== Proteome of liver from adolescent female control sheep (rows 1–210 of 3371) ==

Livers were collected from adolescent female sheep from control, vehicle-treated pregnancies, as the reference group in a study of prenatal sex-steroid exposure and adult liver health. Proteins were measured by label-free mass spectrometry after tryptic digestion.

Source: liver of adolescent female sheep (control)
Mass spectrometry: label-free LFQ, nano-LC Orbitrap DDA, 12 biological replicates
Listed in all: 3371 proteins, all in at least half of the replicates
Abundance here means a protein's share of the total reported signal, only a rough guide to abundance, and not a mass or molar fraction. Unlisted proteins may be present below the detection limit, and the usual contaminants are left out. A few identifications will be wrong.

rank	gene	accession	protein name	organism	abundance (ppm)
1	CPS1	W5QD37	Uncharacterized protein	Ovis aries	54000
2	ALB	P14639	Albumin	Ovis aries	42000
3	HBAI	P68240	Hemoglobin subunit alpha-1/2	Ovis aries	28000
4	CAT	P00432	Catalase	Bos taurus	28000
5	ADH1C	W5Q1C7	Uncharacterized protein	Ovis aries	24000
6	LOC101116336	W5QA37	Carboxylic ester hydrolase	Ovis aries	16000
7	GLUD1	A0A140T871	Glutamate dehydrogenase 1, mitochondrial	Bos taurus	16000
8	ALDH1A1	P51977	Aldehyde dehydrogenase 1A1	Ovis aries	16000
9	RGN	B3VSC1	Regucalcin	Ovis aries	15000
10	HSD17B10	O02691	3-hydroxyacyl-CoA dehydrogenase type-2	Bos taurus	13000
11	ACTG1	P63258	Actin, cytoplasmic 2	Bos taurus	13000
12	LOC101109111	W5PN69	Uncharacterized protein	Ovis aries	12000
13	HBB	P02075	Hemoglobin subunit beta	Ovis aries	12000
14	EPHX1	F2X2Y8	Epoxide hydrolase	Capra hircus	12000
15	ALDH1L1	W5P8S8	Aldehyde dehydrogenase 1 family member L1	Ovis aries	11000
16	HBBA	Q1KYZ7	Beta-A globin chain	Ovis aries	9400
17	ALDOB	P52210	Fructose-bisphosphate aldolase B	Ovis aries	8300
18	GSTA1-1	W5PZE4	Microsomal glutathione-S-transferase	Ovis aries	7400
19	FABP1	I1SR69	Fatty acid binding protein 1	Capra hircus	6900
20	ECHS1	Q58DM8	Enoyl-CoA hydratase, mitochondrial	Bos taurus	6400
21	LOC101106199	P02083	Hemoglobin fetal subunit beta	Ovis aries	6100
22	LOC101107401	W5QDB4	Uncharacterized protein	Ovis aries	6100
23	ATP5F1B	P00829	ATP synthase F(1) complex catalytic subunit beta, mitochondrial	Bos taurus	6000
24	LOC101108949	W5PP92	Uncharacterized protein	Ovis aries	5900
25	GAPDH	P10096	Glyceraldehyde-3-phosphate dehydrogenase	Ovis aries	5700
26	PTGR1	W5P9M2	Prostaglandin reductase 1	Ovis aries	5300
27	HSD11B1	P51975	11-beta-hydroxysteroid dehydrogenase 1	Ovis aries	5300
28	ANXA6	P79134	Annexin A6	Bos taurus	5100
29	EEF1A1	P68103	Elongation factor 1-alpha 1	Bos taurus	5000
30	HSD17B4	W5NRH5	Hydroxysteroid 17-beta dehydrogenase 4	Ovis aries	5000
31	EHHADH	W5QHA4	Enoyl-CoA hydratase and 3-hydroxyacyl CoA dehydrogenase	Ovis aries	4900
32	ACSM1	W5PTQ8	Acyl-CoA synthetase medium chain family member 1	Ovis aries	4900
33	FBP1	P09199	Fructose-1,6-bisphosphatase 1	Ovis aries	4800
34	CYB5A	P00171	Cytochrome b5	Bos taurus	4700
35	FMO3	W5PRR0	Flavin-containing monooxygenase	Ovis aries	4600
36	PEBP1	P13696	Phosphatidylethanolamine-binding protein 1	Bos taurus	4600
37	ALDH6A1	W5NS43	Aldehyde dehydrogenase 6 family member A1	Ovis aries	4500
38	HSP90B1	W5Q4E1	Heat shock protein 90 beta family member 1	Ovis aries	4500
39	SHMT1	P35623	Serine hydroxymethyltransferase, cytosolic	Ovis aries	4200
40	P4HB	W5Q9H2	Protein disulfide-isomerase	Ovis aries	4200
41	AOX1	W5Q3F9	Aldehyde oxidase 1	Ovis aries	4100
42	ASS1	W5PCU1	Argininosuccinate synthase 1	Ovis aries	3900
43	SORD	Q58D31	Sorbitol dehydrogenase	Bos taurus	3900
44	ATP5A1	W5NY50	ATP synthase subunit alpha	Ovis aries	3900
45	TF	W5PF65	Transferrin	Ovis aries	3900
46	ACAT2	W5P358	Acetyl-CoA acetyltransferase 2	Ovis aries	3900
47	LOC101119050	W5QD93	Uncharacterized protein	Ovis aries	3800
48	HGD	W5QF94	Homogentisate 1,2-dioxygenase	Ovis aries	3800
49	ACAA2	G3CH53	Uncharacterized protein	Ovis aries	3800
50	SELENBP1	W5QIK8	Selenium binding protein 1	Ovis aries	3700
51	CYP2D6	F1CGV1	Cytochrome P450 2D6	Ovis aries	3700
52	LOC107131313	F1MT58	Placental and ovary 20alpha hydroxysteroid dehydrogenase protein	Bos taurus	3600
53	Pdia3	D3K382	Protein disulfide-isomerase	Capra hircus	3500
54	EPHX2	W5PIU4	Epoxide hydrolase 2	Ovis aries	3500
55	GATM	Q6ITZ6	Glycine amidinotransferase	Ovis aries	3400
56	OTC	P84010	Ornithine transcarbamylase, mitochondrial	Ovis aries	3400
57	HSPD1	F1MUZ9	Uncharacterized protein	Bos taurus	3300
58	ADH6	Q2KII0	Alcohol dehydrogenase 6 (Class V)	Bos taurus	3300
59	FMO1	W5PSR9	Flavin-containing monooxygenase	Ovis aries	3200
60	ALDH2	P20000	Aldehyde dehydrogenase, mitochondrial	Bos taurus	3100
61	ACTC1	Q3ZC07	Actin, alpha cardiac muscle 1	Bos taurus	3100
62	MTHFD1	W5QJ32	Methylenetetrahydrofolate dehydrogenase, cyclohydrolase and formyltetrahydrofolate synthetase 1	Ovis aries	3000
63	SCP2	W5P7N5	Sterol carrier protein 2	Ovis aries	3000
64	LOC101107119	W5PHN8	Uncharacterized protein	Ovis aries	2900
65	CALR	W5PJG7	Calreticulin	Ovis aries	2900
66	UGT1A6	F1CGW0	UDP-glucuronosyltransferase	Ovis aries	2900
67	HPD	W5PSL9	4-hydroxyphenylpyruvate dioxygenase	Ovis aries	2800
68	GSTA1	Q28035	Glutathione S-transferase A1	Bos taurus	2800
69	TUBB4B	Q3MHM5	Tubulin beta-4B chain	Bos taurus	2800
70	FTL	O46415	Ferritin light chain	Bos taurus	2800
71	PYGL	Q5MIB5	Glycogen phosphorylase, liver form	Ovis aries	2700
72	HSD17B6	W5PE91	Hydroxysteroid 17-beta dehydrogenase 6	Ovis aries	2700
73	LOC101107948	P62803	Histone H4	Bos taurus	2700
74	CA3	Q3SZX4	Carbonic anhydrase 3	Bos taurus	2600
75	MDH2	Q32LG3	Malate dehydrogenase, mitochondrial	Bos taurus	2600
76	ALAD	Q58DK5	Delta-aminolevulinic acid dehydratase	Bos taurus	2600
77	GOT2	P08907	Aspartate aminotransferase, mitochondrial	Equus caballus	2500
78	UGDH	P12378	UDP-glucose 6-dehydrogenase	Bos taurus	2500
79	GSTM2	F6Q751	Uncharacterized protein	Bos taurus	2500
80	HSPA5	Q0VCX2	Endoplasmic reticulum chaperone BiP	Bos taurus	2500
81	TUBA1B	Q2XVP4	Tubulin alpha-1B chain	Bos taurus	2300
82	ENO1	W5PIG7	Uncharacterized protein	Ovis aries	2300
83	KRT8	A0A287A8E9	Keratin 8	Sus scrofa	2300
84	TST	P00586	Thiosulfate sulfurtransferase	Bos taurus	2300
85	GSTT3	Q0VCS8	Uncharacterized protein	Bos taurus	2200
86	SOD1	P09670	Superoxide dismutase [Cu-Zn]	Ovis aries	2200
87	AKR1A1	W5NUN8	Aldo-keto reductase family 1 member A1	Ovis aries	2200
88	ADH4	F1MFZ4	Alcohol dehydrogenase 4 (class II), pi polypeptide	Bos taurus	2200
89	KRT18	F6S1Q0	Keratin 18	Bos taurus	2100
90	H2BC12	Q2M2T1	Histone H2B type 1-K	Bos taurus	2000
91	ACAA1	W5NS74	Acetyl-CoA acyltransferase 1	Ovis aries	2000
92	ACADSB	W5PHF2	Acyl-CoA dehydrogenase, short/branched chain	Ovis aries	1900
93	ACADS	F1MVL2	Short-chain-specific acyl-CoA dehydrogenase, mitochondrial	Bos taurus	1900
94	CYP2C19	F1CGV0	Cytochrome P450 2C19	Ovis aries	1900
95	GSTZ1	W5NWN0	Glutathione S-transferase zeta 1	Ovis aries	1900
96	ABHD14B	A7YY28	Putative protein-lysine deacylase ABHD14B	Bos taurus	1900
97	LOC101106610	W5PJ49	Uncharacterized protein	Ovis aries	1900
98	HSPB1	Q3T149	Heat shock protein beta-1	Bos taurus	1900
99	PPIA	P62936	Peptidyl-prolyl cis-trans isomerase A	Bos taurus	1800
100	DHRS7	W5QJ03	Dehydrogenase/reductase 7	Ovis aries	1800
101	MAOB	W5NZA9	Amine oxidase	Ovis aries	1800
102	PCK2	W5QD66	Phosphoenolpyruvate carboxykinase 2, mitochondrial	Ovis aries	1800
103	TPI1	Q5E956	Triosephosphate isomerase	Bos taurus	1700
104	HADHA	B6UV59	Hydroxyacyl-coenzyme A dehydrogenase/3-ketoacyl-coenzyme A thiolase/enoyl-coenzyme A hydratase (Trifunctional protein) alpha subunit	Ovis aries	1700
105	PRDX5	L0CSP6	Peroxiredoxin-5	Ovis aries	1700
106	HMGCS2	D4P8J3	3-hydroxy-3-methylglutaryl coenzyme A synthase	Capra hircus	1700
107	ALDH1A1	F7CKH3	Retinal dehydrogenase 1	Equus caballus	1700
108	ARG1	W5PWY0	Arginase	Ovis aries	1700
109	hsd20b2	A0A088Q711	20beta-hydroxysteroid dehydrogenase type 2	Ovis aries	1700
110	IDH1	W5QCD6	Isocitrate dehydrogenase	Ovis aries	1700
111	ACADM	Q3SZB4	Medium-chain specific acyl-CoA dehydrogenase, mitochondrial	Bos taurus	1700
112	LOC101114075	W5NZJ1	Sulfotransferase	Ovis aries	1600
113	H2AJ	Q3ZBX9	Histone H2A.J	Bos taurus	1600
114	PON3	W5NYJ0	Paraoxonase 3	Ovis aries	1600
115	ACTN4	A5D7D1	Alpha-actinin-4	Bos taurus	1600
116	W5PVN0	W5PVN0	Uncharacterized protein	Ovis aries	1600
117	HSPA8	P19120	Heat shock cognate 71 kDa protein	Bos taurus	1600
118	FAH	W5Q0Y3	Fumarylacetoacetate hydrolase	Ovis aries	1600
119	PGK1	Q3T0P6	Phosphoglycerate kinase 1	Bos taurus	1600
120	BLVRB	P52556	Flavin reductase (NADPH)	Bos taurus	1600
121	W5PH95	W5PH95	Uncharacterized protein	Ovis aries	1600
122	ALDH1L1	A7YY67	10-formyltetrahydrofolate dehydrogenase	Bos taurus	1500
123	HSP90AA1	Q9GKX7	Heat shock protein HSP 90-alpha	Bos taurus	1500
124	MTTP	W5PZC8	Microsomal triglyceride transfer protein	Ovis aries	1500
125	G3N0V0	G3N0V0	Uncharacterized protein	Bos taurus	1500
126	ACSS3	W5Q0R0	Acyl-CoA synthetase short chain family member 3	Ovis aries	1500
127	LOC101104943	W5PFZ2	Uncharacterized protein	Ovis aries	1500
128	DECR1	W5PLF3	2,4-dienoyl-CoA reductase 1	Ovis aries	1500
129	ACOX1	A0A290DG11	Acyl-coenzyme A oxidase	Capra hircus	1500
130	VDAC1	A0A6P7EFR0	Non-selective voltage-gated ion channel VDAC1	Ovis aries	1500
131	SDHA	W5Q216	Succinate dehydrogenase [ubiquinone] flavoprotein subunit, mitochondrial	Ovis aries	1500
132	CMBL	W5PXJ8	Uncharacterized protein	Ovis aries	1400
133	GPD1	Q5EA88	Glycerol-3-phosphate dehydrogenase [NAD(+)], cytoplasmic	Bos taurus	1400
134	PDIA4	W5QC35	Protein disulfide-isomerase	Ovis aries	1400
135	GLUD1	W5NRK4	Glutamate dehydrogenase	Ovis aries	1400
136	MYH9	F1MQ37	Uncharacterized protein	Bos taurus	1400
137	IVD	W5QG64	Isovaleryl-CoA dehydrogenase	Ovis aries	1400
138	TGM2	W5QB02	Transglutaminase 2	Ovis aries	1400
139	PC	Q29RK2	Pyruvate carboxylase, mitochondrial	Bos taurus	1400
140	LOC106990122	W5PMM4	Uncharacterized protein	Ovis aries	1400
141	APOA1	P15497	Apolipoprotein A-I	Bos taurus	1400
142	ACSM3	W5PUH2	Acyl-CoA synthetase medium chain family member 3	Ovis aries	1300
143	UPB1	A7MBE8	Beta-ureidopropionase 1	Bos taurus	1300
144	LOC101117764	W5PH14	UDP-glucuronosyltransferase	Ovis aries	1300
145	IQGAP2	W5Q613	IQ motif containing GTPase activating protein 2	Ovis aries	1300
146	HSD17B13	W5P446	Hydroxysteroid 17-beta dehydrogenase 13	Ovis aries	1300
147	DBI	P07107	Acyl-CoA-binding protein	Bos taurus	1300
148	RDH16	W5PDX3	Retinol dehydrogenase 16 (all-trans)	Ovis aries	1300
149	HSDL2	W5P973	Hydroxysteroid dehydrogenase like 2	Ovis aries	1300
150	PRDX3	W5NUN0	Peroxiredoxin 3	Ovis aries	1300
151	ALDH7A1	Q2KJC9	Alpha-aminoadipic semialdehyde dehydrogenase	Bos taurus	1300
152	NIPSNAP1	Q0P5K8	Nipsnap homolog 1	Bos taurus	1300
153	A2M	W5NSA6	Alpha-2-macroglobulin	Ovis aries	1200
154	VCP	Q3ZBT1	Transitional endoplasmic reticulum ATPase	Bos taurus	1200
155	PGM1	Q08DP0	Phosphoglucomutase-1	Bos taurus	1200
156	LOC101112245	W5PHX1	Adenosylhomocysteinase	Ovis aries	1200
157	LOC101114663	W5PW57	Uncharacterized protein	Ovis aries	1200
158	PCCB	Q2TBR0	Propionyl-CoA carboxylase beta chain, mitochondrial	Bos taurus	1200
159	ADH5	Q3ZC42	Alcohol dehydrogenase class-3	Bos taurus	1200
160	ACO2	P20004	Aconitate hydratase, mitochondrial	Bos taurus	1200
161	ALDH9A1	Q2KJH9	4-trimethylaminobutyraldehyde dehydrogenase	Bos taurus	1200
162	PDIA6	E1CAJ6	PDIA6 protein	Sus scrofa	1200
163	MARC2	W5PUD8	Mitochondrial amidoxime reducing component 2	Ovis aries	1200
164	GLO1	A4FUZ1	Lactoylglutathione lyase	Bos taurus	1200
165	PRDX6	O77834	Peroxiredoxin-6	Bos taurus	1200
166	CLTC	P49951	Clathrin heavy chain 1	Bos taurus	1200
167	AKR1D1	W5PK05	Aldo-keto reductase family 1 member D1	Ovis aries	1200
168	CALM2	Q6YNX6	Calmodulin	Ovis aries	1200
169	CYP2E1	F1CGV3	Cytochrome P450 family 2 subfamily E member 1	Ovis aries	1200
170	PCCA	W5P2V1	Propionyl-CoA carboxylase alpha subunit	Ovis aries	1200
171	HSD17B11	W5P3W5	Hydroxysteroid 17-beta dehydrogenase 11	Ovis aries	1100
172	FMO5	W5QH53	Flavin-containing monooxygenase	Ovis aries	1100
173	HIBADH	Q2HJD7	3-hydroxyisobutyrate dehydrogenase, mitochondrial	Bos taurus	1100
174	CYP2A6	W5PB29	Uncharacterized protein	Ovis aries	1100
175	P52898	P52898	Dihydrodiol dehydrogenase 3	Bos taurus	1100
176	CES2	W5NX87	Carboxylic ester hydrolase	Ovis aries	1100
177	SUCLG2	W5PL67	Succinate--CoA ligase	Ovis aries	1100
178	PGD	P00349	6-phosphogluconate dehydrogenase, decarboxylating	Ovis aries	1100
179	LOC100337056	M0QW14	Placental and ovary 20alpha hydroxysteroid dehydrogenase protein	Bos taurus	1100
180	SPTBN1	W5NZX9	Spectrin beta chain	Ovis aries	1100
181	ACSL1	Q0VCZ8	Acyl-CoA synthetase long chain family member 1	Bos taurus	1100
182	TKT	W5Q5G8	Transketolase	Ovis aries	1100
183	ALDH8A1	Q0P5F9	2-aminomuconic semialdehyde dehydrogenase	Bos taurus	1000
184	GPI	W5P323	Glucose-6-phosphate isomerase	Ovis aries	1000
185	CES1	Q0VCI3	Carboxylic ester hydrolase	Bos taurus	1000
186	ESD	Q08E20	S-formylglutathione hydrolase	Bos taurus	1000
187	AMACR	W5PQJ5	Alpha-methylacyl-CoA racemase	Ovis aries	1000
188	NDRG2	Q3ZBA8	Protein NDRG2	Bos taurus	1000
189	LOC105611550	W5PJU2	Uncharacterized protein	Ovis aries	1000
190	MPST	Q3MHG3	Sulfurtransferase	Bos taurus	990
191	UGT2B7	F1CGV6	UDP-glucuronosyltransferase	Ovis aries	990
192	HSPA1B/HSPA1A	Q27965	Heat shock 70 kDa protein 1B	Bos taurus	980
193	HADHB	W5QBF9	Uncharacterized protein	Ovis aries	980
194	PHGDH	W5QGS4	D-3-phosphoglycerate dehydrogenase	Ovis aries	980
195	PON1	Q2KIW1	Paraoxonase 1	Bos taurus	970
196	ACAD10	W5QBS0	Acyl-CoA dehydrogenase family member 10	Ovis aries	970
197	LOC540615	E1BJU8	UDP-glucuronosyltransferase	Bos taurus	970
198	ADH6	W5NUH5	Alcohol dehydrogenase 6 (class V)	Ovis aries	960
199	GDI2	P50397	Rab GDP dissociation inhibitor beta	Bos taurus	960
200	LOC101116273	W5PC25	Uncharacterized protein	Ovis aries	960
201	ACO1	W5PZ94	Aconitase 1	Ovis aries	950
202	ALDH3A2	W5Q9L8	Aldehyde dehydrogenase	Ovis aries	950
203	W5PBJ1	W5PBJ1	Uncharacterized protein	Ovis aries	940
204	METTL7B	W5PPE9	Methyltransferase like 7B	Ovis aries	930
205	PPIB	P80311	Peptidyl-prolyl cis-trans isomerase B	Bos taurus	910
206	FGB	W5NQ46	Fibrinogen beta chain	Ovis aries	910
207	MDH1	Q3T145	Malate dehydrogenase, cytoplasmic	Bos taurus	910
208	SLC25A13	F1MX88	Solute carrier family 25 member 13	Bos taurus	900
209	NNT	W5PFI3	NAD(P) transhydrogenase, mitochondrial	Ovis aries	900
210	MIF	Q1ZZU7	Macrophage migration inhibitory factor	Ovis aries	900

The most abundant proteins are hepatocyte proteins: carbamoyl-phosphate synthase 1, catalase, alcohol and aldehyde dehydrogenases, regucalcin and fatty acid binding protein 1. Drug-metabolising enzymes such as cytochrome P450 2D6 and flavin-containing monooxygenase also rank near the top. Hemoglobin chains reflect blood retained in the tissue.